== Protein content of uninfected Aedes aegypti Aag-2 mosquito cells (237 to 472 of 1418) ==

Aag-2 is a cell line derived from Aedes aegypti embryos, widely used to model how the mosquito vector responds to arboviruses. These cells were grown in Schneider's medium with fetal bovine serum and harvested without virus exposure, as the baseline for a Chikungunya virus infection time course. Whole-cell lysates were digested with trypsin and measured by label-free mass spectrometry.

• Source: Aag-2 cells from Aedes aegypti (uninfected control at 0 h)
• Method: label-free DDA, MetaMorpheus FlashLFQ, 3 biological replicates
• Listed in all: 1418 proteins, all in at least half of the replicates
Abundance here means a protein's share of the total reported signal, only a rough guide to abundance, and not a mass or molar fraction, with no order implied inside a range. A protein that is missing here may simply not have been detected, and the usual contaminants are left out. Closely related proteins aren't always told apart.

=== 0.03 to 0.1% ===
1.106748e+08 (5-hydroxyisourate hydrolase); 1.106756e+08 (Uncharacterized protein); 1.106789e+08 (26S proteasome non-ATPase regulatory subunit 6); 1.106806e+08 (ATP synthase subunit b); 110674007 (Uncharacterized protein); 110675493 (60S ribosomal protein L28); 110677919 (60S ribosomal protein L27a); 110678204 (H15 domain-containing protein); 110681498 (Eukaryotic translation initiation factor 3 subunit D); 2.368743e+07 (Uncharacterized protein); 2.36875e+07 (Glutathione transferase); 2.368768e+07 (Hypoxia up-regulated protein 1); 23687393 (Chromo domain-containing protein); 23687502 (Uncharacterized protein); 23687788 (Tr-type G domain-containing protein); 23687805 (Uncharacterized protein); 23687815 (Mitochondrial 2-oxoglutarate/malate carrier protein); 33307558 (Cytochrome c oxidase subunit 2); 5563654 (SUMO-activating enzyme subunit 1); 5563713 (Uncharacterized protein); 5563882 (6-phosphogluconolactonase); 5563904 (Probable enoyl-CoA hydratase, mitochondrial); 5563960 (Splicing factor, putative); 5564056 (Gamma-cystathionase); 5564146 (26S proteasome regulatory complex subunit RPN5/PSMD12); 5564179 (Phosphatidylinositol transfer protein/retinal degeneration b protein); 5564231 (Microtubule binding protein, putative); 5564296 (Glyoxalase I); 5564314 (Uncharacterized protein); 5564469 (Medium-chain specific acyl-CoA dehydrogenase, mitochondrial).
5564492 (Dihydrolipoyllysine-residue acetyltransferase); 5564513 (WD_REPEATS_REGION domain-containing protein); 5564518 (Microtubule-associated protein Jupiter); 5564545 (Proteasome subunit alpha type); 5564584 (Pyruvate dehydrogenase E1 component subunit beta); 5564593 (Valine--tRNA ligase); 5564606 (Sidoreflexin); 5564860 (RNA helicase); 5564865 (Uncharacterized protein); 5564922 (Putative prohibitins and stomatins of the pid superfamily protein); 5565148 (Sorting nexin); 5565298 (Uncharacterized protein); 5565353 (Methionine aminopeptidase 2); 5565624 (40S ribosomal protein S24); 5565701 (Cytochrome c oxidase polypeptide Va); 5565777 (TATA-binding protein interacting (TIP20) domain-containing protein); 5566172 (Uncharacterized protein); 5566309 (Pyruvate dehydrogenase E1 component subunit alpha); 5566442 (Formylglycinamide ribonucleotide amidotransferase); 5566468 (Annexin); 5566799 (Adenosine diphosphatase); 5566808 (Sorting nexin); 5566973 (Diadenosine tetraphosphate synthetase); 5567071 (Glutamyl-tRNA synthetase); 5567091 (Charged multivesicular body protein 5); 5567111 (Uncharacterized protein); 5567559 (Histone H3); 5567581 (Proteasome subunit beta); 5567789 (Uncharacterized protein); 5567836 (Dab2-interacting protein).
5567857 (26S proteasome non-ATPase regulatory subunit 2); 5567930 (Mitochondrial solute carrier); 5568019 (S-(hydroxymethyl)glutathione dehydrogenase); 5568113 (Uncharacterized protein); 5568150 (Asparagine--tRNA ligase); 5568202 (Acetyl-coa acetyltransferase, mitochondrial (acetoacetyl-coa thiolase)); 5568303 (DUF4780 domain-containing protein); 5568408 (Glutathione transferase); 5568468 (Ribosome assembly factor mrt4); 5568690 (ADP-ribosylation factor); 5568862 (Ubiquilin-like protein); 5568940 (Farnesoic acid O-methyl transferase domain-containing protein); 5569014 (Dynamin GTPase); 5569067 (Alanine--tRNA ligase); 5569076 (RNA helicase); 5569078 (Threonyl-tRNA synthetase); 5569085 (Uncharacterized protein); 5569219 (Protein transport protein SEC23); 5569310 (Phosphatidylethanolamine-binding protein); 5569515 (Ubiquitin thioesterase); 5569521 (Uncharacterized protein); 5569591 (NSFL1 cofactor p47); 5569637 (Uncharacterized protein); 5569643 (Protein BUD31 homolog); 5569670 (40S ribosomal protein S29); 5569745 (Peptidylprolyl isomerase); 5569753 (Branched-chain-amino-acid aminotransferase); 5569899 (Uncharacterized protein); 5569984 (Hyaluronan/mRNA-binding protein domain-containing protein); 5570014 (Ubiquitin-conjugating enzyme E2-18 kDa).
5570018 (Arginyl-tRNA synthetase); 5570230 (Ketoreductase domain-containing protein); 5570396 (Uncharacterized protein); 5570455 (Adenosylhomocysteinase); 5570462 (Actin-binding LIM protein 3); 5570509 (Protein disulfide-isomerase); 5570801 (RCC1-like domain-containing protein); 5570855 (Uncharacterized protein); 5570960 (Barrier-to-autointegration factor-like protein); 5570999 (Exportin-2); 5571006 (RNA helicase); 5571045 (Uncharacterized protein); 5571204 (Fibronectin type-III domain-containing protein); 5571226 (Myosin regulatory light chain 2 smooth muscle); 5571265 (Peptidase M20 dimerisation domain-containing protein); 5571317 (Uncharacterized protein); 5571397 (Aldehyde dehydrogenase); 5571500 (Proteasome activator subunit REG); 5571586 (Fasciclin ii (fas ii)); 5571763 (GTP-binding nuclear protein); 5571783 (CCT-alpha); 5571789 (RAB family GTPase); 5571906 (Uncharacterized protein); 5571932 (Phosphotransferase); 5572071 (CCT-epsilon); 5572167 (Calponin-homology (CH) domain-containing protein); 5572552 (26S protease (S4) regulatory subunit, putative); 5572651 (Eukaryotic initiation factor 4E binding protein); 5572671 (Glutamine amidotransferase); 5572843 (Uncharacterized protein).
5572867 (Proteasome subunit alpha type); 5572923 (Enoyl-CoA hydratase); 5572994 (Selenium-binding protein); 5573249 (Serine/arginine-rich splicing factor 2); 5573418 (RNA helicase); 5573466 (Ribulose-phosphate 3-epimerase); 5573473 (Uncharacterized protein); 5573651 (Ribonucleoside-diphosphate reductase); 5573680 (Oxidoreductase); 5573704 (Importin beta-4); 5573705 (Ribonucleoside-diphosphate reductase small chain); 5573744 (Superoxide dismutase); 5574193 (1-Cys peroxiredoxin); 5574197 (acetyl-CoA C-acyltransferase); 5574494 (Small nuclear ribonucleoprotein-associated protein); 5574667 (Annexin); 5574713 (Choline/carnitine acyltransferase domain-containing protein); 5574929 (Eukaryotic translation initiation factor); 5574930 (Phosphoacetylglucosamine mutase); 5574980 (26S protease regulatory subunit 6a); 5575105 (40S ribosomal protein S15); 5575162 (PKS_ER domain-containing protein); 5575223 (Succinate dehydrogenase [ubiquinone] flavoprotein subunit, mitochondrial); 5575286 (SAP domain-containing protein); 5575377 (Actin-interacting protein 1); 5575654 (Fumarylacetoacetase); 5575790 (Sodium/potassium-transporting ATPase subunit alpha); 5575828 (26S protease regulatory subunit); 5575843 (26S proteasome regulatory subunit S3); 5575925 (RNA recognition motif protein split ends).
5575986 (Dihydrolipoyllysine-residue succinyltransferase component of 2-oxoglutarate dehydrogenase complex, mitochondrial); 5576001 (RRM domain-containing protein); 5576046 (Transcription factor BTF3); 5576078 (Actin-related protein 3); 5576121 (Dolichyl-diphosphooligosaccharide--protein glycotransferase); 5576266 (26S proteasome subunit S9); 5576287 (Enoyl-CoA hydratase (enoyl hydrase) (unsaturated acyl-CoA hydratase), putative); 5576362 (Heterogeneous nuclear ribonucleoprotein r); 5576472 (Thioredoxin reductase); 5576478 (26S proteasome non-ATPase regulatory subunit 1); 5576570 (Arginine/serine-rich splicing factor); 5576571 (Deoxyuridine 5'-triphosphate nucleotidohydrolase); 5576765 (CCT-theta); 5576840 (5-aminoimidazole-4-carboxamide ribonucleotide formyltransferase); 5576894 (Saposin); 5576914 (Uncharacterized protein); 5576950 (Rab GDP dissociation inhibitor); 5577035 (26S proteasome regulatory subunit 7); 5577071 (Clathrin coat associated protein ap-50); 5577094 (Rho guanine dissociation factor); 5577095 (Glucose-6-phosphate isomerase); 5577214 (Coatomer subunit alpha); 5577227 (Endoplasmic reticulum transmembrane protein); 5577267 (Uncharacterized protein); 5577278 (Chromodomain-helicase-DNA-binding protein Mi-2 homolog); 5577280 (6-phosphofructo-2-kinase); 5577369 (Isocitrate dehydrogenase); 5577483 (Proteasome subunit beta); 5577486 (Coatomer subunit delta); 5577489 (Tubulin alpha chain).
5577490 (Uncharacterized protein); 5577499 (Inorganic diphosphatase); 5577509 (Uncharacterized protein); 5577642 (Guanine deaminase); 5577671 (Thymidylate synthase); 5577687 (Signal sequence receptor subunit delta); 5577711 (Uncharacterized protein); 5577893 (Catalase); 5577991 (Uncharacterized protein); 5578125 (Sorting nexin); 5578147 (thioredoxin-dependent peroxiredoxin); 5578234 (Synaptobrevin); 5578269 (Farnesyl pyrophosphate synthase); 5578293 (Clathrin heavy chain); 5578532 (Electron transfer flavoprotein subunit alpha); 5578686 (Small glutamine-rich tetratricopeptide repeat (TPR)-containing protein); 5579041 (Protein transport protein Sec61 subunit beta); 5579044 (Uncharacterized protein); 5579111 (Eukaryotic translation initiation factor 5A); 5579168 (Proteasome subunit alpha type); 5579809 (Uncharacterized protein); 5579901 (10 kDa heat shock protein, mitochondrial); 5579924 (ribonuclease III); 5580194 (Fimbrin/plastin); A0A0N8ERZ1 (Putative talin); A0A0P6IV48 (Putative fibrillarin); A0A0P6IXZ8 (Putative ankyrin repeat protein); AAEL001134 (Probable methylmalonate-semialdehyde/malonate-semialdehyde dehydrogenase [acylating], mitochondrial); AAEL006169 (Lysosomal aspartic protease); AAEL007945 (Eukaryotic translation initiation factor 3 subunit H).
AAEL009617 (Eukaryotic translation initiation factor 3 subunit L); AAEL012172 (S-methyl-5'-thioadenosine phosphorylase); AAEL012279 (Eukaryotic translation initiation factor 3 subunit J); AAEL013828 (Methylthioribose-1-phosphate isomerase); AaeL_AAEL000321 (Acetyl-coenzyme A synthetase); AaeL_AAEL001013 (AAEL001013-PA); AaeL_AAEL005114 (AAEL005114-PA); AaeL_AAEL005845 (Spectrin beta chain); AaeL_AAEL009604 (Receptor expression-enhancing protein); AaeL_AAEL009651 (AAEL009651-PA); AaeL_AAEL010037 (phosphoglucomutase (alpha-D-glucose-1,6-bisphosphate-dependent)); AaeL_AAEL010901 (AAEL010901-PA); AaeL_AAEL012116 (Thioredoxin domain-containing protein 17); AaeL_AAEL014899 ((3R)-3-hydroxyacyl-CoA dehydrogenase); AaeL_AAEL014959 (AAEL014959-PA); AaeL_AAEL017378 (Elongation factor Tu); coq3 (Ubiquinone biosynthesis O-methyltransferase, mitochondrial); CRALBP2 (CRALBP isoform 2); CYP6Z9 (AAEL009129-PA); eIF3-S6 (Eukaryotic translation initiation factor 3 subunit E); eIF3-S8 (Eukaryotic translation initiation factor 3 subunit C); mAAT (Aspartate aminotransferase); rept (RuvB-like helicase 2); SDR-1 (Farnesol dehydrogenase); VATB (Vacuolar proton pump subunit B); VhaA (V-type proton ATPase catalytic subunit A).